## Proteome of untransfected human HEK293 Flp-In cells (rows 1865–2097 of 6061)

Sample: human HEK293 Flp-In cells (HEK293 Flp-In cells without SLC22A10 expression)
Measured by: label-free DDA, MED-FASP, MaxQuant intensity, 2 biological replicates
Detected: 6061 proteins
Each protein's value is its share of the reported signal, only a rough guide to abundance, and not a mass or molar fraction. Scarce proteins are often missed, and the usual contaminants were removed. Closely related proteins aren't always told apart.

| rank | gene name | accession | protein | amount (ppm) |
| --- | --- | --- | --- | --- |
| 1865 | TMEM205 | Q6UW68 | Transmembrane protein 205 | 57 |
| 1866 | ATP6V0D1 | P61421 | V-type proton ATPase subunit d 1 | 56 |
| 1867 | WDHD1 | O75717 | WD repeat and HMG-box DNA-binding protein 1 | 56 |
| 1868 | HGS | O14964 | Hepatocyte growth factor-regulated tyrosine kinase substrate | 56 |
| 1869 | ELMOD2 | Q8IZ81 | ELMO domain-containing protein 2 | 56 |
| 1870 | IWS1 | Q96ST2 | Protein IWS1 homolog | 56 |
| 1871 | GTF3C2 | Q8WUA4 | General transcription factor 3C polypeptide 2 | 56 |
| 1872 | SLC38A2 | Q96QD8 | Sodium-coupled neutral amino acid symporter 2 | 56 |
| 1873 | NRAS | P01111 | GTPase NRas | 56 |
| 1874 | ARPC3 | O15145 | Actin-related protein 2/3 complex subunit 3 | 56 |
| 1875 | MTARC2 | Q969Z3 | Mitochondrial amidoxime reducing component 2 | 56 |
| 1876 | SPRYD4 | Q8WW59 | SPRY domain-containing protein 4 | 56 |
| 1877 | RBM12 | Q9NTZ6 | RNA-binding protein 12 | 56 |
| 1878 | ITSN2 | Q9NZM3 | Intersectin-2 | 55 |
| 1879 | PCID2 | Q5JVF3 | PCI domain-containing protein 2 | 55 |
| 1880 | TIA1 | P31483 | Cytotoxic granule associated RNA binding protein TIA1 | 55 |
| 1881 | CCDC137 | Q6PK04 | Coiled-coil domain-containing protein 137 | 55 |
| 1882 | OSTC | Q9NRP0 | Oligosaccharyltransferase complex subunit OSTC | 55 |
| 1883 | UQCRQ | O14949 | Cytochrome b-c1 complex subunit 8 | 55 |
| 1884 | NCBP2 | P52298 | Nuclear cap-binding protein subunit 2 | 55 |
| 1885 | CORO7 | P57737 | Coronin-7 | 55 |
| 1886 | YTHDC2 | Q9H6S0 | 3'-5' RNA helicase YTHDC2 | 55 |
| 1887 | RPRD1B | Q9NQG5 | Regulation of nuclear pre-mRNA domain-containing protein 1B | 55 |
| 1888 | TBCD | Q9BTW9 | Tubulin-specific chaperone D | 55 |
| 1889 | PI4KA | P42356 | Phosphatidylinositol 4-kinase alpha | 55 |
| 1890 | PSMD14 | O00487 | 26S proteasome non-ATPase regulatory subunit 14 | 55 |
| 1891 | REXO4 | Q9GZR2 | RNA exonuclease 4 | 55 |
| 1892 | EPB41L4B/EPB41L5 | Q9H329 | Band 4.1-like protein 4B | 55 |
| 1893 | RMDN1 | Q96DB5 | Regulator of microtubule dynamics protein 1 | 55 |
| 1894 | PAK2 | Q13177 | Serine/threonine-protein kinase PAK 2 | 55 |
| 1895 | KAT7 | O95251 | Histone acetyltransferase KAT7 | 55 |
| 1896 | CTSC | P53634 | Dipeptidyl peptidase 1 | 55 |
| 1897 | COASY | Q13057 | Bifunctional coenzyme A synthase | 55 |
| 1898 | SSR3 | Q9UNL2 | Translocon-associated protein subunit gamma | 55 |
| 1899 | MRPS28 | Q9Y2Q9 | Small ribosomal subunit protein bS1m | 55 |
| 1900 | DHX29 | Q7Z478 | ATP-dependent RNA helicase DHX29 | 55 |
| 1901 | NME1 | P15531 | Nucleoside diphosphate kinase A | 54 |
| 1902 | TCEA1 | P23193 | Transcription elongation factor A protein 1 | 54 |
| 1903 | GOLIM4 | O00461 | Golgi integral membrane protein 4 | 54 |
| 1904 | LIG1 | P18858 | DNA ligase 1 | 54 |
| 1905 | STXBP3 | O00186 | Syntaxin-binding protein 3 | 54 |
| 1906 | RER1 | O15258 | Protein RER1 | 54 |
| 1907 | VPS26A | O75436 | Vacuolar protein sorting-associated protein 26A | 54 |
| 1908 | GMFB | P60983 | Glia maturation factor beta | 54 |
| 1909 | NCSTN | Q92542 | Nicastrin | 54 |
| 1910 | AGL | P35573 | Glycogen debranching enzyme | 54 |
| 1911 | AP2A2 | O94973 | AP-2 complex subunit alpha-2 | 54 |
| 1912 | MAD2L1 | Q13257 | Mitotic spindle assembly checkpoint protein MAD2A | 54 |
| 1913 | PFDN5 | Q99471 | Prefoldin subunit 5 | 54 |
| 1914 | USP36 | Q9P275 | Ubiquitin carboxyl-terminal hydrolase 36 | 54 |
| 1915 | SEC11A | P67812 | Signal peptidase complex catalytic subunit SEC11A | 54 |
| 1916 | NANS | Q9NR45 | N-acetylneuraminate-9-phosphate synthase | 54 |
| 1917 | SLC29A1 | Q99808 | Equilibrative nucleoside transporter 1 | 54 |
| 1918 | BRI3BP | Q8WY22 | BRI3-binding protein | 54 |
| 1919 | CELF2 | O95319 | CUGBP Elav-like family member 2 | 54 |
| 1920 | NDUFB11 | Q9NX14 | NADH dehydrogenase [ubiquinone] 1 beta subcomplex subunit 11, mitochondrial | 54 |
| 1921 | FAF1 | Q9UNN5 | FAS-associated factor 1 | 54 |
| 1922 | CDH2 | P19022 | Cadherin-2 | 54 |
| 1923 | RDH14 | Q9HBH5 | Retinol dehydrogenase 14 | 54 |
| 1924 | POLR1B | Q9H9Y6 | DNA-directed RNA polymerase I subunit RPA2 | 54 |
| 1925 | RMDN3 | Q96TC7 | Regulator of microtubule dynamics protein 3 | 54 |
| 1926 | TMED4 | Q7Z7H5 | Transmembrane emp24 domain-containing protein 4 | 53 |
| 1927 | GTF3C5 | Q9Y5Q8 | General transcription factor 3C polypeptide 5 | 53 |
| 1928 | AKAP8L | Q9ULX6 | A-kinase anchor protein 8-like | 53 |
| 1929 | HACL1 | Q9UJ83 | 2-hydroxyacyl-CoA lyase 1 | 53 |
| 1930 | STIM1 | Q13586 | Stromal interaction molecule 1 | 53 |
| 1931 | PRPF38B | Q5VTL8 | Pre-mRNA-splicing factor 38B | 53 |
| 1932 | RBFOX2 | O43251 | RNA binding protein fox-1 homolog 2 | 53 |
| 1933 | CPSF4 | O95639 | Cleavage and polyadenylation specificity factor subunit 4 | 53 |
| 1934 | ATXN2 | Q99700 | Ataxin-2 | 53 |
| 1935 | HDGFL3 | Q9Y3E1 | Hepatoma-derived growth factor-related protein 3 | 52 |
| 1936 | STX7 | O15400 | Syntaxin-7 | 52 |
| 1937 | CHLSN | Q9BRJ6 | Protein cholesin | 52 |
| 1938 | OCLN | Q16625 | Occludin | 52 |
| 1939 | ABCB10 | Q9NRK6 | ATP-binding cassette sub-family B member 10, mitochondrial | 52 |
| 1940 | ACP1 | P24666 | Low molecular weight phosphotyrosine protein phosphatase | 52 |
| 1941 | GET3 | O43681 | ATPase GET3 | 52 |
| 1942 | NSFL1C | Q9UNZ2 | NSFL1 cofactor p47 | 52 |
| 1943 | RALB | P11234 | Ras-related protein Ral-B | 52 |
| 1944 | FIS1 | Q9Y3D6 | Mitochondrial fission 1 protein | 52 |
| 1945 | GALK1 | P51570 | Galactokinase | 52 |
| 1946 | KIAA2013 | Q8IYS2 | Uncharacterized protein KIAA2013 | 52 |
| 1947 | LRPAP1 | P30533 | Alpha-2-macroglobulin receptor-associated protein | 52 |
| 1948 | TUBG1/TUBG2 | P23258 | Tubulin gamma-1 chain | 52 |
| 1949 | DNAJC9 | Q8WXX5 | DnaJ homolog subfamily C member 9 | 52 |
| 1950 | TMEM97 | Q5BJF2 | Sigma intracellular receptor 2 | 52 |
| 1951 | UBA6 | A0AVT1 | Ubiquitin-like modifier-activating enzyme 6 | 52 |
| 1952 | MPC2 | O95563 | Mitochondrial pyruvate carrier 2 | 52 |
| 1953 | PFN2 | P35080 | Profilin-2 | 52 |
| 1954 | YTHDF2 | Q9Y5A9 | YTH domain-containing family protein 2 | 52 |
| 1955 | CDC23 | Q9UJX2 | Cell division cycle protein 23 homolog | 52 |
| 1956 | CHAF1B | Q13112 | Chromatin assembly factor 1 subunit B | 51 |
| 1957 | PAK4 | O96013 | Serine/threonine-protein kinase PAK 4 | 51 |
| 1958 | NTPCR | Q9BSD7 | Cancer-related nucleoside-triphosphatase | 51 |
| 1959 | IBA57 | Q5T440 | Iron-sulfur cluster assembly factor IBA57, mitochondrial | 51 |
| 1960 | ADPGK | Q9BRR6 | ADP-dependent glucokinase | 51 |
| 1961 | MBNL1 | Q9NR56 | Muscleblind-like protein 1 | 51 |
| 1962 | LGALS3 | P17931 | Galectin-3 | 51 |
| 1963 | RPS29 | P62273 | Small ribosomal subunit protein uS14 | 51 |
| 1964 | SCO2 | O43819 | Protein SCO2 homolog, mitochondrial | 51 |
| 1965 | CEP290 | O15078 | Centrosomal protein of 290 kDa | 51 |
| 1966 | PEF1 | Q9UBV8 | Peflin | 51 |
| 1967 | POLD1 | P28340 | DNA polymerase delta catalytic subunit | 51 |
| 1968 | IQGAP2 | Q13576 | Ras GTPase-activating-like protein IQGAP2 | 51 |
| 1969 | MRPS11 | P82912 | Small ribosomal subunit protein uS11m | 51 |
| 1970 | CMC1 | Q7Z7K0 | COX assembly mitochondrial protein homolog | 51 |
| 1971 | TPD52L2 | O43399 | Tumor protein D54 | 51 |
| 1972 | TES | Q9UGI8 | Testin | 51 |
| 1973 | TIMM21 | Q9BVV7 | Mitochondrial import inner membrane translocase subunit Tim21 | 51 |
| 1974 | UTP25 | Q68CQ4 | U3 small nucleolar RNA-associated protein 25 homolog | 50 |
| 1975 | HNRNPLL | Q8WVV9 | Heterogeneous nuclear ribonucleoprotein L-like | 50 |
| 1976 | TRIP12 | Q14669 | E3 ubiquitin-protein ligase TRIP12 | 50 |
| 1977 | UBE2K | P61086 | Ubiquitin-conjugating enzyme E2 K | 50 |
| 1978 | TXLNG | Q9NUQ3 | Gamma-taxilin | 50 |
| 1979 | MRPS2 | Q9Y399 | Small ribosomal subunit protein uS2m | 50 |
| 1980 | ZW10 | O43264 | Centromere/kinetochore protein zw10 homolog | 50 |
| 1981 | MTPAP | Q9NVV4 | Poly(A) RNA polymerase, mitochondrial | 50 |
| 1982 | BMI1 | P35226 | Polycomb complex protein BMI-1 | 50 |
| 1983 | CKAP2 | Q8WWK9 | Cytoskeleton-associated protein 2 | 50 |
| 1984 | RNF40 | O75150 | E3 ubiquitin-protein ligase BRE1B | 50 |
| 1985 | SMARCA1 | P28370 | SWI/SNF-related matrix-associated actin-dependent regulator of chromatin subfamily A member 1 | 50 |
| 1986 | VAMP8 | Q9BV40 | Vesicle-associated membrane protein 8 | 50 |
| 1987 | PPP1R12A | O14974 | Protein phosphatase 1 regulatory subunit 12A | 50 |
| 1988 | ZC3HAV1 | Q7Z2W4 | Zinc finger CCCH-type antiviral protein 1 | 50 |
| 1989 | PRRC1 | Q96M27 | Protein PRRC1 | 50 |
| 1990 | LEMD2 | Q8NC56 | LEM domain-containing protein 2 | 50 |
| 1991 | MRPL3 | P09001 | Large ribosomal subunit protein uL3m | 50 |
| 1992 | RAVER1 | Q8IY67 | Ribonucleoprotein PTB-binding 1 | 50 |
| 1993 | CDC16 | Q13042 | Cell division cycle protein 16 homolog | 50 |
| 1994 | ANXA1 | P04083 | Annexin A1 | 49 |
| 1995 | NDUFV3 | P56181 | NADH dehydrogenase [ubiquinone] flavoprotein 3, mitochondrial | 49 |
| 1996 | ZRANB2 | O95218 | Zinc finger Ran-binding domain-containing protein 2 | 49 |
| 1997 | MRPS5 | P82675 | Small ribosomal subunit protein uS5m | 49 |
| 1998 | AHCYL1 | O43865 | S-adenosylhomocysteine hydrolase-like protein 1 | 49 |
| 1999 | ELF2 | Q15723 | ETS-related transcription factor Elf-2 | 49 |
| 2000 | NCBP3 | Q53F19 | Nuclear cap-binding protein subunit 3 | 49 |
| 2001 | DCAF7 | P61962 | DDB1- and CUL4-associated factor 7 | 49 |
| 2002 | CYRIB | Q9NUQ9 | CYFIP-related Rac1 interactor B | 49 |
| 2003 | SEPHS1 | P49903 | Selenide, water dikinase 1 | 49 |
| 2004 | CDS2 | O95674 | Phosphatidate cytidylyltransferase 2 | 49 |
| 2005 | TYSND1 | Q2T9J0 | Peroxisomal leader peptide-processing protease | 49 |
| 2006 | BCKDHA | P12694 | 2-oxoisovalerate dehydrogenase subunit alpha, mitochondrial | 49 |
| 2007 | MBOAT7 | Q96N66 | Membrane-bound acylglycerophosphatidylinositol O-acyltransferase MBOAT7 | 49 |
| 2008 | URB2 | Q14146 | Unhealthy ribosome biogenesis protein 2 homolog | 49 |
| 2009 | RRP7A | Q9Y3A4 | Ribosomal RNA-processing protein 7 homolog A | 49 |
| 2010 | SEC23IP | Q9Y6Y8 | SEC23-interacting protein | 49 |
| 2011 | TMEM30A | Q9NV96 | Cell cycle control protein 50A | 49 |
| 2012 | ECHDC1 | Q9NTX5 | Ethylmalonyl-CoA decarboxylase | 49 |
| 2013 | VTA1 | Q9NP79 | Vacuolar protein sorting-associated protein VTA1 homolog | 49 |
| 2014 | AKAP8 | O43823 | A-kinase anchor protein 8 | 49 |
| 2015 | RHOT1 | Q8IXI2 | Mitochondrial Rho GTPase 1 | 48 |
| 2016 | MRPL39 | Q9NYK5 | Large ribosomal subunit protein mL39 | 48 |
| 2017 | COPS5 | Q92905 | COP9 signalosome complex subunit 5 | 48 |
| 2018 | SOAT1 | P35610 | Sterol O-acyltransferase 1 | 48 |
| 2019 | THOC7 | Q6I9Y2 | THO complex subunit 7 | 48 |
| 2020 | PYCR1 | P32322 | Pyrroline-5-carboxylate reductase 1, mitochondrial | 48 |
| 2021 | UCHL3 | P15374 | Ubiquitin carboxyl-terminal hydrolase isozyme L3 | 48 |
| 2022 | DCTPP1 | Q9H773 | dCTP pyrophosphatase 1 | 48 |
| 2023 | MRPS10 | P82664 | Small ribosomal subunit protein uS10m | 48 |
| 2024 | NUSAP1 | Q9BXS6 | Nucleolar and spindle-associated protein 1 | 48 |
| 2025 | DDX49 | Q9Y6V7 | Probable ATP-dependent RNA helicase DDX49 | 48 |
| 2026 | ASCC3 | Q8N3C0 | Activating signal cointegrator 1 complex subunit 3 | 48 |
| 2027 | LANCL1 | O43813 | Glutathione S-transferase LANCL1 | 48 |
| 2028 | NDUFS4 | O43181 | NADH dehydrogenase [ubiquinone] iron-sulfur protein 4, mitochondrial | 48 |
| 2029 | ATP6V0C | P27449 | V-type proton ATPase 16 kDa proteolipid subunit c | 48 |
| 2030 | CHCHD6 | Q9BRQ6 | MICOS complex subunit MIC25 | 48 |
| 2031 | DPF2 | Q92785 | Zinc finger protein ubi-d4 | 48 |
| 2032 | POLR1G | O15446 | DNA-directed RNA polymerase I subunit RPA34 | 48 |
| 2033 | AIP | O00170 | AH receptor-interacting protein | 48 |
| 2034 | SMC5 | Q8IY18 | Structural maintenance of chromosomes protein 5 | 48 |
| 2035 | CYP20A1 | Q6UW02 | Cytochrome P450 20A1 | 48 |
| 2036 | SCPEP1 | Q9HB40 | Retinoid-inducible serine carboxypeptidase | 48 |
| 2037 | LNPK | Q9C0E8 | Endoplasmic reticulum junction formation protein lunapark | 47 |
| 2038 | MRPS16 | Q9Y3D3 | Small ribosomal subunit protein bS16m | 47 |
| 2039 | ARL3 | P36405 | ADP-ribosylation factor-like protein 3 | 47 |
| 2040 | CIZ1 | Q9ULV3 | Cip1-interacting zinc finger protein | 47 |
| 2041 | KIF2A | O00139 | Kinesin-like protein KIF2A | 47 |
| 2042 | CD151 | P48509 | CD151 antigen | 47 |
| 2043 | RRP36 | Q96EU6 | Ribosomal RNA processing protein 36 homolog | 47 |
| 2044 | CDKN2A | P42771 | Cyclin-dependent kinase inhibitor 2A | 47 |
| 2045 | COPZ1 | P61923 | Coatomer subunit zeta-1 | 47 |
| 2046 | SNTB2 | Q13425 | Beta-2-syntrophin | 47 |
| 2047 | NOP53 | Q9NZM5 | Ribosome biogenesis protein NOP53 | 47 |
| 2048 | ZMYM4 | Q5VZL5 | Zinc finger MYM-type protein 4 | 47 |
| 2049 | SCARB2 | Q14108 | Lysosome membrane protein 2 | 47 |
| 2050 | SPTLC2 | O15270 | Serine palmitoyltransferase 2 | 47 |
| 2051 | TWF1 | Q12792 | Twinfilin-1 | 47 |
| 2052 | UCHL5 | Q9Y5K5 | Ubiquitin carboxyl-terminal hydrolase isozyme L5 | 47 |
| 2053 | MCAT | Q8IVS2 | Malonyl-CoA-acyl carrier protein transacylase, mitochondrial | 47 |
| 2054 | EED | O75530 | Polycomb protein EED | 47 |
| 2055 | PPIG | Q13427 | Peptidyl-prolyl cis-trans isomerase G | 47 |
| 2056 | PDHX | O00330 | Pyruvate dehydrogenase protein X component, mitochondrial | 47 |
| 2057 | P3H1 | Q32P28 | Prolyl 3-hydroxylase 1 | 47 |
| 2058 | PSMB2 | P49721 | Proteasome subunit beta type-2 | 47 |
| 2059 | RBM27 | Q9P2N5 | RNA-binding protein 27 | 46 |
| 2060 | P4HA2 | O15460 | Prolyl 4-hydroxylase subunit alpha-2 | 46 |
| 2061 | BAZ2A | Q9UIF9 | Bromodomain adjacent to zinc finger domain protein 2A | 46 |
| 2062 | SCAF1 | Q9H7N4 | Splicing factor, arginine/serine-rich 19 | 46 |
| 2063 | PGM3 | O95394 | Phosphoacetylglucosamine mutase | 46 |
| 2064 | PUS1 | Q9Y606 | Pseudouridylate synthase 1 homolog | 46 |
| 2065 | CDK9 | P50750 | Cyclin-dependent kinase 9 | 46 |
| 2066 | NDC1 | Q9BTX1 | Nucleoporin NDC1 | 46 |
| 2067 | BCKDHB | P21953 | 2-oxoisovalerate dehydrogenase subunit beta, mitochondrial | 46 |
| 2068 | SAP30BP | Q9UHR5 | SAP30-binding protein | 46 |
| 2069 | ANAPC1 | Q9H1A4 | Anaphase-promoting complex subunit 1 | 46 |
| 2070 | CWC27 | Q6UX04 | Spliceosome-associated protein CWC27 homolog | 46 |
| 2071 | RBX1 | P62877 | E3 ubiquitin-protein ligase RBX1 | 46 |
| 2072 | MPDU1 | O75352 | Mannose-P-dolichol utilization defect 1 protein | 46 |
| 2073 | BZW2 | Q9Y6E2 | eIF5-mimic protein 1 | 46 |
| 2074 | SREK1 | Q8WXA9 | Splicing regulatory glutamine/lysine-rich protein 1 | 46 |
| 2075 | PFDN4 | Q9NQP4 | Prefoldin subunit 4 | 46 |
| 2076 | MT-CO1 | P00395 | Cytochrome c oxidase subunit 1 | 46 |
| 2077 | OSBP | P22059 | Oxysterol-binding protein 1 | 46 |
| 2078 | WDR5 | P61964 | WD repeat-containing protein 5 | 46 |
| 2079 | RAB5B | P61020 | Ras-related protein Rab-5B | 46 |
| 2080 | IKBIP | Q70UQ0 | Inhibitor of nuclear factor kappa-B kinase-interacting protein | 46 |
| 2081 | PLD3 | Q8IV08 | 5'-3' exonuclease PLD3 | 45 |
| 2082 | PPIL4 | Q8WUA2 | Peptidyl-prolyl cis-trans isomerase-like 4 | 45 |
| 2083 | PSMB6 | P28072 | Proteasome subunit beta type-6 | 45 |
| 2084 | HDDC2 | Q7Z4H3 | 5'-deoxynucleotidase HDDC2 | 45 |
| 2085 | SHTN1 | A0MZ66 | Shootin-1 | 45 |
| 2086 | PDK3 | Q15120 | [Pyruvate dehydrogenase (acetyl-transferring)] kinase isozyme 3, mitochondrial | 45 |
| 2087 | AURKB | Q96GD4 | Aurora kinase B | 45 |
| 2088 | SYPL1 | Q16563 | Synaptophysin-like protein 1 | 45 |
| 2089 | GDAP1 | Q8TB36 | Ganglioside-induced differentiation-associated protein 1 | 45 |
| 2090 | NR2F2 | P24468 | COUP transcription factor 2 | 45 |
| 2091 | UFM1 | P61960 | Ubiquitin-fold modifier 1 | 45 |
| 2092 | TBCE | Q15813 | Tubulin-specific chaperone E | 45 |
| 2093 | NDUFA6 | P56556 | NADH dehydrogenase [ubiquinone] 1 alpha subcomplex subunit 6 | 45 |
| 2094 | TM9SF4 | Q92544 | Transmembrane 9 superfamily member 4 | 45 |
| 2095 | MRPS15 | P82914 | Small ribosomal subunit protein uS15m | 45 |
| 2096 | NDUFC2 | O95298 | NADH dehydrogenase [ubiquinone] 1 subunit C2 | 45 |
| 2097 | NOP9 | Q86U38 | Nucleolar protein 9 | 45 |